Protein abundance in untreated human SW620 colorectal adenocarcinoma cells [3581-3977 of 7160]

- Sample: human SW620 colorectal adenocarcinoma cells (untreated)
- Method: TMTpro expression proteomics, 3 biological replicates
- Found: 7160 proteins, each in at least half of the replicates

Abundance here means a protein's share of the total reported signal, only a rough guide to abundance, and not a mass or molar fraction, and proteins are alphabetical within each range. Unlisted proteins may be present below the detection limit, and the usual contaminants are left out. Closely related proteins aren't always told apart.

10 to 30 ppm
Gene,Name
ABCB7,"Iron-sulfur clusters transporter ABCB7, mitochondrial"
ABR,Active breakpoint cluster region-related protein
ACP2,Lysosomal acid phosphatase
ACTR10,Actin-related protein 10
ADAM17,Disintegrin and metalloproteinase domain-containing protein 17
ADO,2-aminoethanethiol dioxygenase
ADPGK,ADP-dependent glucokinase
AJUBA,LIM domain-containing protein ajuba
AK4,"Adenylate kinase 4, mitochondrial"
ALDOC,Fructose-bisphosphate aldolase C
ANAPC16,Anaphase-promoting complex subunit 16
ANAPC5,Anaphase-promoting complex subunit 5
ANXA6,Annexin A6
APLP2,Amyloid beta precursor like protein 2
APOBEC3C,DNA dC->dU-editing enzyme APOBEC-3C
APOOL,MICOS complex subunit MIC27
ARFGEF1,Brefeldin A-inhibited guanine nucleotide-exchange protein 1
ARHGAP32,Rho GTPase-activating protein 32
ARL2BP,ADP-ribosylation factor-like protein 2-binding protein
ASF1A,Histone chaperone ASF1A
ATE1,Arginyl-tRNA--protein transferase 1
ATF7IP,Activating transcription factor 7-interacting protein 1
ATG101,Autophagy-related protein 101
ATG5,Autophagy protein 5
ATL1,Atlastin-1
ATP2B1,Plasma membrane calcium-transporting ATPase 1
AUP1,Lipid droplet-regulating VLDL assembly factor AUP1
BCL2L15,Bcl-2-like protein 15
BCS1L,Mitochondrial chaperone BCS1
BLOC1S1,Biogenesis of lysosome-related organelles complex 1 subunit 1
BLOC1S2,Biogenesis of lysosome-related organelles complex 1 subunit 2
BORCS7,BLOC-1-related complex subunit 7
BPGM,Bisphosphoglycerate mutase
BRD2,Bromodomain-containing protein 2
BRD3,Bromodomain-containing protein 3
BRK1,Protein BRICK1
BUD13,BUD13 homolog
C1orf174,UPF0688 protein C1orf174
C1orf52,UPF0690 protein C1orf52
C5orf22,UPF0489 protein C5orf22
CAAP1,Caspase activity and apoptosis inhibitor 1
CACTIN,Splicing factor Cactin
CACUL1,CDK2-associated and cullin domain-containing protein 1
CALCOCO2,Calcium-binding and coiled-coil domain-containing protein 2
CAMK2G,Calcium/calmodulin-dependent protein kinase type II subunit gamma
CARMIL2,"Capping protein, Arp2/3 and myosin-I linker protein 2"
CBX8,Chromobox protein homolog 8
CCDC134,Coiled-coil domain-containing protein 134
CCDC186,Coiled-coil domain-containing protein 186
CCDC9,Coiled-coil domain-containing protein 9
CCDC91,Coiled-coil domain-containing protein 91
CD47,Leukocyte surface antigen CD47
CD9,CD9 antigen
CDC37L1,Hsp90 co-chaperone Cdc37-like 1
CDCA2,Cell division cycle-associated protein 2
CDS2,Phosphatidate cytidylyltransferase 2
CENPB,Major centromere autoantigen B
CETN3,Centrin-3
CHMP7,Charged multivesicular body protein 7
CIAO2A,Cytosolic iron-sulfur assembly component 2A
CIAO2B,Cytosolic iron-sulfur assembly component 2B
CIZ1,Cip1-interacting zinc finger protein
CMBL,Carboxymethylenebutenolidase homolog
COASY,Bifunctional coenzyme A synthase
COMMD2,COMM domain-containing protein 2
COQ9,"Ubiquinone biosynthesis protein COQ9, mitochondrial"
COX18,"Cytochrome c oxidase assembly protein COX18, mitochondrial"
COX20,"Cytochrome c oxidase assembly protein COX20, mitochondrial"
CPNE2,Copine-2
CREBBP,CREB-binding protein
CRLF3,Cytokine receptor-like factor 3
CTDSPL2,CTD small phosphatase-like protein 2
CTSL,Procathepsin L
CTTNBP2NL,CTTNBP2 N-terminal-like protein
CTU1,Cytoplasmic tRNA 2-thiolation protein 1
CWC22,Pre-mRNA-splicing factor CWC22 homolog
CYP2S1,Cytochrome P450 2S1
DAPK3,Death-associated protein kinase 3
DGUOK,"Deoxyguanosine kinase, mitochondrial"
DHRS1,Dehydrogenase/reductase SDR family member 1
DHX8,ATP-dependent RNA helicase DHX8
DIMT1,Dimethyladenosine transferase
DNAJC1,DnaJ homolog subfamily C member 1
DNAJC10,DnaJ homolog subfamily C member 10
DNAJC17,DnaJ homolog subfamily C member 17
DNM3,Dynamin-3
DVL2,Segment polarity protein dishevelled homolog DVL-2
DYNLL2,"Dynein light chain 2, cytoplasmic"
EHMT1,Histone-lysine N-methyltransferase EHMT1
EIF4G3,Eukaryotic translation initiation factor 4 gamma 3
ELOA,Elongin-A
ENOSF1,Mitochondrial enolase superfamily member 1
EPHX2,Bifunctional epoxide hydrolase 2
ERAP1,Endoplasmic reticulum aminopeptidase 1
ERCC5,DNA excision repair protein ERCC-5
EXOC2,Exocyst complex component 2
EXOC6,Exocyst complex component 6
EYA3,Protein phosphatase EYA3
FADS1,Acyl-CoA (8-3)-desaturase
FAM118B,Protein FAM118B
FAM210B,"Protein FAM210B, mitochondrial"
FBLIM1,Filamin-binding LIM protein 1
FCHO2,F-BAR domain only protein 2
FDX1,"Adrenodoxin, mitochondrial"
FGFR1OP2,FGFR1 oncogene partner 2
FLVCR1,Choline/ethanolamine transporter FLVCR1
FN3K,Fructosamine-3-kinase
FNDC3A,Fibronectin type-III domain-containing protein 3A
FOCAD,Focadhesin
GALE,UDP-glucose 4-epimerase
GALK2,N-acetylgalactosamine kinase
GALNT2,Polypeptide N-acetylgalactosaminyltransferase 2
GET4,Golgi to ER traffic protein 4 homolog
GFER,FAD-linked sulfhydryl oxidase ALR
GFM2,"Ribosome-releasing factor 2, mitochondrial"
GIPC1,PDZ domain-containing protein GIPC1
GIT2,ARF GTPase-activating protein GIT2
GK,Glycerol kinase
GLMN,Glomulin
GNA11,Guanine nucleotide-binding protein subunit alpha-11
GNPAT,Dihydroxyacetone phosphate acyltransferase
GOLGA2,Golgin subfamily A member 2
GOLGA4,Golgin subfamily A member 4
GOPC,Golgi-associated PDZ and coiled-coil motif-containing protein
GPC1,Glypican-1
GPC4,Glypican-4
GSTT1,Glutathione S-transferase theta-1
GTF2A1,Transcription initiation factor IIA subunit 1
GTF2H3,General transcription factor IIH subunit 3
GTF3C2,General transcription factor 3C polypeptide 2
HAUS3,HAUS augmin-like complex subunit 3
HDDC3,"Guanosine-3',5'-bis(diphosphate) 3'-pyrophosphohydrolase MESH1"
HDHD3,Haloacid dehalogenase-like hydrolase domain-containing protein 3
HERC4,Probable E3 ubiquitin-protein ligase HERC4
HIF1AN,Hypoxia-inducible factor 1-alpha inhibitor
HMCES,Abasic site processing protein HMCES
HSD17B7,3-keto-steroid reductase/17-beta-hydroxysteroid dehydrogenase 7
HSPA13,Heat shock 70 kDa protein 13
IFIT5,Interferon-induced protein with tetratricopeptide repeats 5
IFT27,Intraflagellar transport protein 27 homolog
IGFBP4,Insulin-like growth factor-binding protein 4
INTS12,Integrator complex subunit 12
INTS14,Integrator complex subunit 14
IPO8,Importin-8
IRS2,Insulin receptor substrate 2
ISOC2,Isochorismatase domain-containing protein 2
ITGA2,Integrin alpha-2
ITGB5,Integrin beta-5
ITSN2,Intersectin-2
IVNS1ABP,Influenza virus NS1A-binding protein
JMJD1C,Probable JmjC domain-containing histone demethylation protein 2C
JUNB,Transcription factor JunB
KATNB1,Katanin p80 WD40 repeat-containing subunit B1
KHK,Ketohexokinase
KIAA1217,Sickle tail protein homolog
KIF13B,Kinesin-like protein KIF13B
KIN,DNA/RNA-binding protein KIN17
KLK6,Kallikrein-6
KMT2D,Histone-lysine N-methyltransferase 2D
KNOP1,Lysine-rich nucleolar protein 1
KTI12,Protein KTI12 homolog
LAMC1,Laminin subunit gamma-1
LDB1,LIM domain-binding protein 1
LHPP,Phospholysine phosphohistidine inorganic pyrophosphate phosphatase
LIPA,Lysosomal acid lipase/cholesteryl ester hydrolase
LONP2,"Lon protease homolog 2, peroxisomal"
LRRC58,Leucine-rich repeat-containing protein 58
LSM3,U6 snRNA-associated Sm-like protein LSm3
LYN,Tyrosine-protein kinase Lyn
MACO1,Macoilin
MAEA,E3 ubiquitin-protein transferase MAEA
MAGEB2,Melanoma-associated antigen B2
MAP4K5,Mitogen-activated protein kinase kinase kinase kinase 5
MBLAC2,Acyl-coenzyme A thioesterase MBLAC2
MEAF6,Chromatin modification-related protein MEAF6
MECP2,Methyl-CpG-binding protein 2
MED17,Mediator of RNA polymerase II transcription subunit 17
MED18,Mediator of RNA polymerase II transcription subunit 18
MED24,Mediator of RNA polymerase II transcription subunit 24
MED30,Mediator of RNA polymerase II transcription subunit 30
MED8,Mediator of RNA polymerase II transcription subunit 8
MEPCE,7SK snRNA methylphosphate capping enzyme
METTL1,tRNA (guanine-N(7)-)-methyltransferase
METTL16,RNA N(6)-adenosine-methyltransferase METTL16
MFF,Mitochondrial fission factor
MFN1,Mitofusin-1
MIB1,E3 ubiquitin-protein ligase MIB1
MIEN1,Migration and invasion enhancer 1
MINPP1,Multiple inositol polyphosphate phosphatase 1
MLH1,DNA mismatch repair protein Mlh1
MLLT1,Protein ENL
MLST8,Target of rapamycin complex subunit LST8
MLYCD,"Malonyl-CoA decarboxylase, mitochondrial"
MMGT1,ER membrane protein complex subunit 5
MND1,Meiotic nuclear division protein 1 homolog
MPHOSPH8,M-phase phosphoprotein 8
MRPL18,Large ribosomal subunit protein uL18m
MRPL20,Large ribosomal subunit protein bL20m
MRPL35,Large ribosomal subunit protein bL35m
MRPS18A,Large ribosomal subunit protein mL66
MSTO1,Protein misato homolog 1
MTCL1,Microtubule cross-linking factor 1
MTHFS,5-formyltetrahydrofolate cyclo-ligase
MTMR2,"Phosphatidylinositol-3,5-bisphosphate 3-phosphatase MTMR2"
MTMR3,"Phosphatidylinositol-3,5-bisphosphate 3-phosphatase MTMR3"
MYD88,Myeloid differentiation primary response protein MyD88
MYEF2,Myelin expression factor 2
MYO1D,Unconventional myosin-Id
NAGA,Alpha-N-acetylgalactosaminidase
NCAPG2,Condensin-2 complex subunit G2
NCK1,SH2/SH3 adapter protein NCK1
NDUFA12,NADH dehydrogenase [ubiquinone] 1 alpha subcomplex subunit 12
NECTIN1,Nectin-1
NEDD1,Protein NEDD1
NKAP,NF-kappa-B-activating protein
NMNAT1,Nicotinamide/nicotinic acid mononucleotide adenylyltransferase 1
NOA1,Nitric oxide-associated protein 1
NOL3,Nucleolar protein 3
NPC1,NPC intracellular cholesterol transporter 1
NR2C2AP,Nuclear receptor 2C2-associated protein
NSD2,Histone-lysine N-methyltransferase NSD2
NSL1,Kinetochore-associated protein NSL1 homolog
NSMCE1,Non-structural maintenance of chromosomes element 1 homolog
NSRP1,Nuclear speckle splicing regulatory protein 1
NSUN4,5-cytosine rRNA methyltransferase NSUN4
NT5DC3,5'-nucleotidase domain-containing protein 3
NUDT1,Oxidized purine nucleoside triphosphate hydrolase
NUF2,Kinetochore protein Nuf2
OAS3,2'-5'-oligoadenylate synthase 3
OBSL1,Obscurin-like protein 1
ORC2,Origin recognition complex subunit 2
OTUD7B,OTU domain-containing protein 7B
PALS1,Protein PALS1
PAM,Peptidyl-glycine alpha-amidating monooxygenase
PDE6D,"Retinal rod rhodopsin-sensitive cGMP 3',5'-cyclic phosphodiesterase subunit delta"
PDIA5,Protein disulfide-isomerase A5
PDLIM7,PDZ and LIM domain protein 7
PELP1,"Proline-, glutamic acid- and leucine-rich protein 1"
PGGT1B,Geranylgeranyl transferase type-1 subunit beta
PHF10,PHD finger protein 10
PHKB,Phosphorylase b kinase regulatory subunit beta
PIK3C2A,Phosphatidylinositol 4-phosphate 3-kinase C2 domain-containing subunit alpha
PIK3R4,Phosphoinositide 3-kinase regulatory subunit 4
PKN2,Serine/threonine-protein kinase N2
PLBD1,Phospholipase B-like 1
POLR2I,DNA-directed RNA polymerase II subunit RPB9
POLR3B,DNA-directed RNA polymerase III subunit RPC2
PPM1H,Protein phosphatase 1H
PPOX,Protoporphyrinogen oxidase
PPP4R3B,Serine/threonine-protein phosphatase 4 regulatory subunit 3B
PPP6R1,Serine/threonine-protein phosphatase 6 regulatory subunit 1
PRC1,Protein regulator of cytokinesis 1
PTBP2,Polypyrimidine tract-binding protein 2
PTTG1IP,Pituitary tumor-transforming gene 1 protein-interacting protein
PUM2,Pumilio homolog 2
QKI,KH domain-containing RNA-binding protein QKI
QRSL1,"Glutamyl-tRNA(Gln) amidotransferase subunit A, mitochondrial"
QSOX1,Sulfhydryl oxidase 1
R3HDM1,R3H domain-containing protein 1
RAB22A,Ras-related protein Rab-22A
RABAC1,Prenylated Rab acceptor protein 1
RABGGTB,Geranylgeranyl transferase type-2 subunit beta
RAD51AP1,RAD51-associated protein 1
RASA1,Ras GTPase-activating protein 1
RASSF6,Ras association domain-containing protein 6
RBIS,Ribosomal biogenesis factor
RBM42,RNA-binding protein 42
RBM47,RNA-binding protein 47
RBM6,RNA-binding protein 6
RBPMS,RNA-binding protein with multiple splicing
RECQL5,ATP-dependent DNA helicase Q5
RHOT1,Mitochondrial Rho GTPase 1
RIPK1,Receptor-interacting serine/threonine-protein kinase 1
RIPK2,Receptor-interacting serine/threonine-protein kinase 2
RLIG1,RNA ligase 1
RNASEH2C,Ribonuclease H2 subunit C
RNF2,E3 ubiquitin-protein ligase RING2
RNF25,E3 ubiquitin-protein ligase RNF25
RPF1,Ribosome production factor 1
RYBP,RING1 and YY1-binding protein
S100P,Protein S100-P
SAP30,Histone deacetylase complex subunit SAP30
SAPCD2,Suppressor APC domain-containing protein 2
SCAF8,SR-related and CTD-associated factor 8
SCRN2,Secernin-2
SCRN3,Secernin-3
SDE2,Splicing regulator SDE2
SDSL,Serine dehydratase-like
SEC24A,Protein transport protein Sec24A
SEC24D,Protein transport protein Sec24D
SEPTIN10,Septin-10
SERF2,Small EDRK-rich factor 2
SGTB,Small glutamine-rich tetratricopeptide repeat-containing protein beta
SH3BP1,SH3 domain-binding protein 1
SLBP,Histone RNA hairpin-binding protein
SLC27A2,Long-chain fatty acid transport protein 2
SLC30A9,"Proton-coupled zinc antiporter SLC30A9, mitochondrial"
SLC39A14,Metal cation symporter ZIP14
SLC43A3,Equilibrative nucleobase transporter 1
SLX9,Ribosome biogenesis protein SLX9 homolog
SMIM12,Small integral membrane protein 12
SMOC2,SPARC-related modular calcium-binding protein 2
SNUPN,Snurportin-1
SNX27,Sorting nexin-27
SORBS2,Sorbin and SH3 domain-containing protein 2
SP100,Nuclear autoantigen Sp-100
SPDL1,Protein Spindly
SPECC1L,Cytospin-A
SPN,Leukosialin
SPPL2A,Signal peptide peptidase-like 2A
SRBD1,S1 RNA-binding domain-containing protein 1
SRXN1,Sulfiredoxin-1
SSH3,Protein phosphatase Slingshot homolog 3
SSNA1,Microtubule nucleation factor SSNA1
STAM,Signal transducing adapter molecule 1
STIM2,Stromal interaction molecule 2
STRIP1,Striatin-interacting protein 1
STX16,Syntaxin-16
STX8,Syntaxin-8
STXBP3,Syntaxin-binding protein 3
SUDS3,Sin3 histone deacetylase corepressor complex component SDS3
SULT1A3,Sulfotransferase 1A3
SUN1,SUN domain-containing protein 1
SURF2,Surfeit locus protein 2
TADA3,Transcriptional adapter 3
TANGO6,Transport and Golgi organization protein 6 homolog
TAP1,Antigen peptide transporter 1
TASOR,Protein TASOR
TBC1D13,TBC1 domain family member 13
TBC1D23,TBC1 domain family member 23
TCEAL1,Transcription elongation factor A protein-like 1
TDRD3,Tudor domain-containing protein 3
TFB1M,"Dimethyladenosine transferase 1, mitochondrial"
THNSL1,Threonine synthase-like 1
TIMM10,Mitochondrial import inner membrane translocase subunit Tim10
TIMM21,Mitochondrial import inner membrane translocase subunit Tim21
TIMM9,Mitochondrial import inner membrane translocase subunit Tim9
TLK1,Serine/threonine-protein kinase tousled-like 1
TLN2,Talin-2
TM7SF3,Transmembrane 7 superfamily member 3
TMCO1,Calcium load-activated calcium channel
TMEM165,Putative divalent cation/proton antiporter TMEM165
TMEM192,Transmembrane protein 192
TMEM263,Transmembrane protein 263
TMT1A,Thiol S-methyltransferase TMT1A
TMX4,Thioredoxin-related transmembrane protein 4
TOM1L2,TOM1-like protein 2
TOPBP1,DNA topoisomerase 2-binding protein 1
TOX4,TOX high mobility group box family member 4
TRABD,TraB domain-containing protein
TRAF2,TNF receptor-associated factor 2
TRAFD1,TRAF-type zinc finger domain-containing protein 1
TRAM1,Translocating chain-associated membrane protein 1
TRIM33,E3 ubiquitin-protein ligase TRIM33
TRIM47,E3 ubiquitin-protein ligase TRIM47
TRIOBP,TRIO and F-actin-binding protein
TSPYL1,Testis-specific Y-encoded-like protein 1
TUBA8,Tubulin alpha-8 chain
TUBB4A,Tubulin beta-4A chain
TVP23B,Golgi apparatus membrane protein TVP23 homolog B
TXNDC15,Thioredoxin domain-containing protein 15
TXNIP,Thioredoxin-interacting protein
TYMS,Thymidylate synthase
UBXN6,UBX domain-containing protein 6
UCHL1,Ubiquitin carboxyl-terminal hydrolase isozyme L1
UNG,Uracil-DNA glycosylase
URB2,Unhealthy ribosome biogenesis protein 2 homolog
URI1,Unconventional prefoldin RPB5 interactor 1
USP13,Ubiquitin carboxyl-terminal hydrolase 13
USP28,Ubiquitin carboxyl-terminal hydrolase 28
USP3,Ubiquitin carboxyl-terminal hydrolase 3
UTP23,rRNA-processing protein UTP23 homolog
UTP3,Something about silencing protein 10
UTP6,U3 small nucleolar RNA-associated protein 6 homolog
VAMP2,Vesicle-associated membrane protein 2
VCPIP1,Deubiquitinating protein VCPIP1
VEZF1,Vascular endothelial zinc finger 1
VPS13A,Intermembrane lipid transfer protein VPS13A
VPS26B,Vacuolar protein sorting-associated protein 26B
VPS51,Vacuolar protein sorting-associated protein 51 homolog
VPS52,Vacuolar protein sorting-associated protein 52 homolog
VRK2,Serine/threonine-protein kinase VRK2
WASHC2A,WASH complex subunit 2A
WBP4,WW domain-binding protein 4
WDR45B,WD repeat domain phosphoinositide-interacting protein 3
WIPI2,WD repeat domain phosphoinositide-interacting protein 2
WRAP53,Telomerase Cajal body protein 1
XPA,DNA repair protein complementing XP-A cells
XPOT,Exportin-T
YRDC,Threonylcarbamoyl-AMP synthase
YTHDC1,YTH domain-containing protein 1
YTHDC2,3'-5' RNA helicase YTHDC2
ZBTB8OS,Protein archease
ZC3H13,Zinc finger CCCH domain-containing protein 13
ZC3H7A,Zinc finger CCCH domain-containing protein 7A
ZFAND1,AN1-type zinc finger protein 1
ZNF148,Zinc finger protein 148